== Glycogen phosphorylase, brain form (PYGB), Homo sapiens (entries 1 to 270 of 1351) ==

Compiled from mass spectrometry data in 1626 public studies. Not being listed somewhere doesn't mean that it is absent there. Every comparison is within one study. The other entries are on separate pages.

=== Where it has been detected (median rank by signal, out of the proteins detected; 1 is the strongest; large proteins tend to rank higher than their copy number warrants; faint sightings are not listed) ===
KM12C cells  #25 of 6800 (1 study)
organotypic epidermis  #27 of 6700 (1 study)
glioma stem cells  #28 of 7000 (3 studies, 18 to 140)
naive pluripotent stem cells  #22 of 4300 (1 study)
KM12L4a cells  #30 of 5600 (1 study)
DKFZ-BT40 cells  #39 of 5600 (1 study)
KM12SM cells  #46 of 6700 (1 study)
premotor cortex  #36 of 3700 (1 study)
AsPC-1 cells  #38 of 4000 (3 studies, 33 to 45)
HCCLM3 cells  #47 of 5800 (1 study)
sweat  #20 of 920 (2 studies, 18 to 21)
pancreatic cancer cells  #62 of 7000 (2 studies, 34 to 91)
luminal progenitor cells  #62 of 5800 (1 study)
UPMD2 cells  #47 of 3200 (1 study)
right atrium  #64 of 5200 (2 studies, 54 to 74)
renal proximal tubular epithelial cells (Homo sapiens with BK polyomavirus)  #77 of 7500 (1 study)
pericytes  #73 of 6500 (1 study)
LN-229 cells  #40 of 2000 (2 studies, 19 to 62)
iPSC-derived astrocytes (Homo sapiens with JC polyomavirus)  #84 of 7600 (1 study)
renal proximal tubular epithelial cells  #85 of 7500 (1 study)
SK-MEL-28 cells  #82 of 7000 (2 studies, 51 to 110)
left atrium  #72 of 5300 (1 study)
urothelial cells (Homo sapiens with BK polyomavirus)  #86 of 7500 (1 study)
glioblastoma stem cells  #54 of 2900 (2 studies, 10 to 99)
PC-3 and PC-3M cells  #53 of 2600 (1 study)
urothelial cells  #93 of 7500 (1 study)
SUIT-2.028 cells  #46 of 1700 (1 study)
PSN1 cells  #110 of 8900 (1 study)
GAMG cells  #94 of 7000 (2 studies, 54 to 130)
A375 cells  #86 of 5600 (16 studies, middle half 66 to 170)
PC-3 cells  #85 of 5200 (9 studies, middle half 54 to 160)
iPSC-derived retinal pigment epithelium  #110 of 7600 (1 study)
92-1 cells  #67 of 2900 (1 study)
Hs 766T cells  #61 of 2400 (2 studies, 58 to 64)
A549-hACE2 cells (Homo sapiens with Severe acute respiratory syndrome coronavirus 2)  #100 of 6700 (1 study)
dentate gyrus  #90 of 4900 (1 study)
HPDE cells  #65 of 2500 (1 study)
iris  #68 of 2800 (1 study)
OE33 cells  #88 of 4600 (2 studies, 75 to 100)
A549-hACE2 cells  #110 of 6700 (1 study)
NUGC cells  #62 of 2200 (1 study)
CFPAC-1 cells  #62 of 2200 (2 studies, 52 to 73)
perirhinal cortex  #95 of 4900 (1 study)
CA1 region of hippocampus  #99 of 5300 (1 study)
mammary epithelial and breast cancer cell lines  #90 of 4300 (1 study)
colon organoids  #80 of 3300 (3 studies, 48 to 460)
entorhinal cortex  #100 of 4800 (1 study)
left atrial appendage  #68 of 2200 (1 study)
cultured adipocytes  #110 of 6000 (1 study)
D283 Med cells  #150 of 9600 (1 study)
MKN cells  #72 of 2200 (1 study)
pancreatic neuroendocrine neoplasm  #130 of 7000 (1 study)
iPSC-derived neuronal cells  #140 of 7600 (1 study)
A549 cells (Homo sapiens with Simian adenovirus Y25 with Severe acute respiratory syndrome coronavirus 2)  #130 of 6400 (1 study)
RCC4 cells  #130 of 6300 (1 study)
skin organoid epidermis  #140 of 7100 (1 study)
brain  #110 of 4700 (5 studies, 71 to 280)
HFFF-TERT fibroblasts (Homo sapiens with human cytomegalovirus)  #130 of 5800 (1 study)
SGBS preadipocytes  #85 of 2600 (1 study)
Purkinje cells  #97 of 3400 (1 study)
Calu-3 cells (Homo sapiens with Severe acute respiratory syndrome coronavirus 2)  #140 of 7400 (4 studies, 49 to 230)
MelJuSo cells  #120 of 5000 (2 studies, 63 to 170)
bronchial epithelial cells (Homo sapiens with Severe acute respiratory syndrome-related coronavirus)  #120 of 5400 (1 study)
retinal pigment epithelium  #140 of 7100 (1 study)
UPMM2 cells  #93 of 3000 (1 study)
left ventricle  #120 of 5000 (5 studies, 55 to 300)
SW1710 cells  #86 of 2500 (1 study)
cartilage chondrocytes  #96 of 3100 (1 study)
KM12 cells  #130 of 5500 (2 studies, 37 to 220)
pericytes (Homo sapiens with Human immunodeficiency virus 1 with Severe acute respiratory syndrome coronavirus 2)  #140 of 6500 (1 study)
urothelial tumor cells  #110 of 3700 (1 study)
lens  #54 of 880 (2 studies, 39 to 68)
BT12 cells  #89 of 2400 (1 study)
bronchial epithelial cells (Homo sapiens with Severe acute respiratory syndrome coronavirus 2)  #140 of 5400 (1 study)
retina  #120 of 4100 (2 studies, 72 to 170)
cardiac organoids  #130 of 5000 (2 studies, 120 to 140)
articular chondrocytes  #160 of 7200 (1 study)
HaCaT cells (Homo sapiens with Human alphaherpesvirus 1)  #140 of 5800 (1 study)
interventricular septum  #140 of 5400 (1 study)
H441 cells  #170 of 7600 (3 studies, 96 to 1500)
UPMM3 cells  #110 of 3200 (1 study)
SNU-423 cells  #160 of 6600 (1 study)
medulla oblongata  #110 of 2900 (1 study)
A549 cells (Homo sapiens with Severe acute respiratory syndrome coronavirus 2)  #130 of 4100 (4 studies, 88 to 480)
differentiated neural progenitor cells  #150 of 5900 (1 study)
OMM2.5 cells  #120 of 3400 (1 study)
HBEC3-KT cells  #140 of 4600 (1 study)
MCF7 and T47D cells  #180 of 7400 (1 study)
hippocampus  #130 of 4100 (4 studies, 82 to 300)
colon goblet cells  #170 of 6800 (1 study)
urothelial tumoroids  #130 of 3800 (1 study)
WM239A cells  #180 of 7200 (1 study)
frontal cortex  #120 of 3500 (6 studies, 69 to 170)
olfactory bulb  #120 of 3000 (2 studies, 62 to 170)
LS180 cells  #220 of 11000 (1 study)
temporal cortex  #150 of 4800 (2 studies, 140 to 160)
heart left ventricle  #120 of 3100 (5 studies, 69 to 180)
N/TERT keratinocytes  #150 of 4700 (1 study)
pancreatic ductal adenocarcinoma xenograft (Homo sapiens with Mus musculus)  #120 of 2800 (1 study)
adipocytes  #130 of 3700 (2 studies, 120 to 150)
meningioma  #88 of 1600 (2 studies, 78 to 98)
pericytes (Homo sapiens with Severe acute respiratory syndrome coronavirus 2)  #180 of 6500 (1 study)
MRC-5 cells (Homo sapiens with Simian adenovirus Y25 with Severe acute respiratory syndrome coronavirus 2)  #170 of 5900 (1 study)
limbal epithelial stem cells  #140 of 4100 (1 study)
A549 cells (Homo sapiens with Human adenovirus C serotype 5)  #160 of 5600 (1 study)
SUIT-2 cells  #110 of 2300 (2 studies, 82 to 130)
MIA PaCa-2 cells  #160 of 5100 (13 studies, middle half 67 to 240)
SW1990 cells  #190 of 7000 (1 study)
bronchial epithelial cells  #140 of 3700 (3 studies, 110 to 300)
cultured breast cell line  #190 of 6900 (1 study)
dorsolateral prefrontal cortex  #120 of 2800 (1 study)
hepatocyte-like cells  #130 of 3300 (1 study)
cerebellum  #140 of 3700 (5 studies, 58 to 150)
SK-MEL-239 cells  #160 of 4700 (1 study)
LM2 cells  #200 of 7400 (1 study)
SK-MEL-2 cells  #190 of 6600 (1 study)
hippocampal graft (Homo sapiens with Mus musculus)  #210 of 7600 (1 study)
myospheres  #120 of 2500 (1 study)
nasal epithelium ALI culture (Homo sapiens with Severe acute respiratory syndrome coronavirus 2)  #160 of 4300 (1 study)
nasal epithelium ALI culture  #160 of 4300 (1 study)
A-498 cells  #170 of 5300 (2 studies, 110 to 240)
glioblastoma tumor  #130 of 3100 (1 study)
endothelial cells  #160 of 4300 (1 study)
A375R cells  #180 of 5600 (1 study)
iPSC-derived cardioids  #160 of 4600 (1 study)
skeletal muscle myotubes  #140 of 3400 (2 studies, 62 to 220)
HFFF2 cells  #200 of 6700 (1 study)
keratinocytes  #160 of 4100 (6 studies, 92 to 330)
A549 cells (Homo sapiens with Influenza B virus)  #180 of 5300 (1 study)
induced neurons  #190 of 5900 (5 studies, 160 to 540)
GSC456 glioblastoma stem cells  #200 of 7000 (1 study)
blood platelets  #120 of 2600 (4 studies, 80 to 140)
enteroids  #200 of 6300 (1 study)
cartilage  #62 of 620 (1 study)
SKOV3-IP1 cells  #200 of 6300 (1 study)
pancreatic cancer cell lines  #150 of 3500 (1 study)
MEL202 R625G-DEG cells  #220 of 7900 (1 study)
midbrain organoids  #170 of 4400 (2 studies, 94 to 240)
T24 cells  #190 of 5700 (3 studies, 130 to 400)
stem cell-derived cardiomyocyte aggregates  #160 of 4000 (1 study)
fibroblasts (Homo sapiens with human cytomegalovirus)  #210 of 6600 (1 study)
U251 cells  #190 of 5400 (3 studies, 160 to 550)
HT-29 cells  #220 of 7100 (6 studies, 29 to 1300)
BxPC-3 cells  #150 of 3300 (3 studies, 150 to 220)
osteosarcoma cells  #220 of 7100 (1 study)
cortical organoids  #180 of 4800 (5 studies, 130 to 670)
right ventricle myocardium  #130 of 2600 (1 study)
intestinal epithelial cell monolayers  #190 of 5500 (1 study)
infrarenal aorta  #130 of 2300 (1 study)
lung microvascular endothelial cells  #180 of 4600 (1 study)
breast lobules  #79 of 900 (1 study)
MDA-MB-231-LM2 cells  #200 of 5600 (1 study)
metastatic tumor  #120 of 2100 (1 study)
HFFF-TERT fibroblasts (Homo sapiens with Human betaherpesvirus 5)  #220 of 7000 (2 studies, 200 to 250)
nasal mucosa  #130 of 2400 (2 studies, 74 to 190)
platelets  #150 of 3100 (7 studies, 98 to 890)
carotid atherosclerotic plaque  #150 of 3000 (2 studies, 96 to 200)
white matter  #120 of 2000 (6 studies, 63 to 180)
pancreatic tumor epithelium  #150 of 3200 (1 study)
1321N1 cells  #290 of 11000 (1 study)
occipital cortex  #170 of 3800 (1 study)
patient-derived tumoroids  #220 of 6600 (1 study)
prefrontal cortex  #110 of 1600 (3 studies, 68 to 160)
melanoma  #240 of 7300 (3 studies, 200 to 420)
parietal cortex  #170 of 3700 (1 study)
WI-38 cells  #140 of 2500 (1 study)
middle temporal gyrus  #160 of 3200 (1 study)
BT40 cells  #190 of 4600 (1 study)
left ventricle myocardium  #150 of 2700 (2 studies, 99 to 200)
colorectal cancer organoids  #190 of 4600 (4 studies, 130 to 240)
hepatic progenitor cells  #170 of 3400 (1 study)
substantia nigra  #160 of 3200 (4 studies, 110 to 380)
right atrial appendage  #180 of 3900 (1 study)
A549 cells  #230 of 6200 (32 studies, middle half 180 to 360)
WM-266-4 cells  #150 of 2500 (1 study)
placenta barrier model  #250 of 7000 (1 study)
MCF10A cells  #170 of 3400 (11 studies, middle half 88 to 230)
cerebral cortex  #200 of 4600 (6 studies, 170 to 400)
myocardium  #160 of 2800 (1 study)
SK-OV-3 cells  #200 of 4400 (4 studies, 38 to 370)
osteoblasts  #260 of 7100 (1 study)
451Lu cells  #190 of 4000 (1 study)
tumor pericytes  #230 of 5600 (1 study)
HFFF2 cells (Homo sapiens with Human betaherpesvirus 5)  #250 of 6800 (1 study)
patient-derived glioblastoma cells  #200 of 4100 (1 study)
meibomian gland carcinoma cells  #190 of 3800 (1 study)
brown adipocytes  #170 of 3100 (1 study)
EGI-1 cells  #240 of 5800 (1 study)
iPSC-derived endothelial cells  #260 of 6700 (1 study)
Hs 578T cells  #230 of 5600 (2 studies, 190 to 280)
RERF-LC-KJ cells  #180 of 3300 (1 study)
HPAF-II cells  #160 of 2700 (3 studies, 140 to 190)
heart  #150 of 2400 (6 studies, 61 to 250)
umbilical artery  #71 of 500 (1 study)
trophectoderm-like cells  #300 of 8600 (1 study)
sensorimotor cortex  #180 of 3200 (1 study)
iPSC-derived neural stem cells  #130 of 1500 (1 study)
prostate cancer organoids  #280 of 7100 (1 study)
colon submucosa/wall  #180 of 3000 (1 study)
fibroblasts (Homo sapiens with Murine respirovirus)  #290 of 7300 (1 study)
BT-474 cells  #260 of 5800 (4 studies, 140 to 640)
SF188 cells  #180 of 2800 (1 study)
iPSC-derived astrocytes  #280 of 6800 (4 studies, 130 to 420)
RPTEC/TERT1 cells  #200 of 3300 (2 studies, 170 to 220)
type 2 skeletal muscle fibers  #150 of 1900 (1 study)
brainstem  #220 of 4000 (1 study)
PANC-1 cells  #250 of 5300 (9 studies, middle half 160 to 320)
craniopharyngioma  #200 of 3600 (1 study)
LNCaP AI cells  #280 of 6700 (1 study)
H4 cells  #250 of 5100 (1 study)
NB1 cells  #320 of 8300 (2 studies, 150 to 490)
prostate  #180 of 2500 (5 studies, 93 to 400)
HCC827 cells  #240 of 4500 (2 studies, 52 to 420)
bone marrow mesenchymal stromal cells  #250 of 4800 (2 studies, 200 to 290)
glioblastoma  #210 of 3400 (8 studies, middle half 130 to 360)
OCI-Ly1 cells  #320 of 7900 (1 study)
giant cell tumor of bone cells  #300 of 7000 (1 study)
iPSC-derived neural stem cells (Homo sapiens with Dengue virus)  #140 of 1500 (1 study)
A549 cells (Homo sapiens with Influenza A virus)  #300 of 7100 (4 studies, 200 to 420)
pancreatic tumor  #260 of 5100 (4 studies, 240 to 280)
kidney tubular epithelial cells  #350 of 9200 (1 study)
aortic smooth muscle cells  #260 of 5300 (1 study)
HUVEC-CS cells  #280 of 5900 (1 study)
LS1034 cells  #320 of 7900 (1 study)
colon  #240 of 4300 (9 studies, middle half 160 to 260)
temporal lobe  #230 of 3800 (1 study)
gastric cancer cell lines  #320 of 7500 (1 study)
NCI-H1568 cells  #320 of 7200 (1 study)
skin tumor  #220 of 3500 (2 studies, 210 to 230)
pancreatic duct-like organoids  #270 of 5200 (2 studies, 230 to 310)
iPSC-derived cardiomyocytes  #260 of 4600 (8 studies, middle half 140 to 650)
colorectal tumor  #240 of 4000 (5 studies, 64 to 390)
femoral artery  #230 of 3600 (1 study)
iPSC-derived neural cells  #350 of 8300 (1 study)
tumor  #300 of 6200 (1 study)
astrocytes (Homo sapiens with Severe acute respiratory syndrome coronavirus 2)  #290 of 5600 (1 study)
SCC13 cells  #250 of 4400 (1 study)
iPSC-derived neurons  #310 of 6600 (5 studies, 230 to 1300)
stem cell-derived cerebral organoids  #290 of 5600 (1 study)
iPSC-derived neural stem cells (Homo sapiens with Zika virus)  #150 of 1500 (1 study)
Calu-3 cells  #340 of 7400 (2 studies, 230 to 440)
HFFF-TERT fibroblasts  #320 of 6900 (2 studies, 280 to 360)
NCI-H1975 cells  #290 of 5500 (2 studies, 90 to 490)
paraganglioma  #230 of 3500 (1 study)
colon mucosa  #240 of 3700 (4 studies, 180 to 260)
MRC-5 cells  #240 of 3500 (3 studies, 160 to 520)
HPAC cells  #200 of 2400 (3 studies, 130 to 210)
OMM2.3 cells  #230 of 3300 (1 study)
anterior lens capsule  #300 of 5500 (1 study)
mitral valve  #220 of 3000 (1 study)
EA.hy926 cells  #360 of 7900 (2 studies, 160 to 560)
SNU-C5 cells (Homo sapiens with Escherichia coli)  #390 of 9100 (1 study)
hTERT RPE-1 cells  #350 of 7100 (3 studies, 190 to 600)
bone marrow stromal cells  #220 of 2800 (2 studies, 160 to 280)
internal thoracic artery endothelial cells  #230 of 3000 (1 study)
OKF6/TERT1 cells  #270 of 4100 (1 study)
lentoid bodies  #390 of 8700 (1 study)
cardiac fibroblasts  #240 of 3200 (2 studies, 160 to 320)
astrocytes  #270 of 4000 (3 studies, 100 to 300)
cerebral organoids  #310 of 5400 (9 studies, middle half 260 to 800)
kidney tubulointerstitium  #350 of 6800 (1 study)
naive T cells  #310 of 5400 (1 study)
CHME3 cells  #260 of 3800 (1 study)
SNU-C5 cells  #390 of 8000 (1 study)
colorectal adenoma  #310 of 5200 (2 studies, 220 to 400)
RPE1 cells  #240 of 3000 (5 studies, 130 to 380)
thoracic aorta  #360 of 6800 (1 study)
BT-549 cells  #340 of 5900 (4 studies, 150 to 620)
astrocytes (Homo sapiens with Human immunodeficiency virus 1 with Severe acute respiratory syndrome coronavirus 2)  #330 of 5600 (1 study)
SUM159PT cells  #330 of 5600 (5 studies, 250 to 420)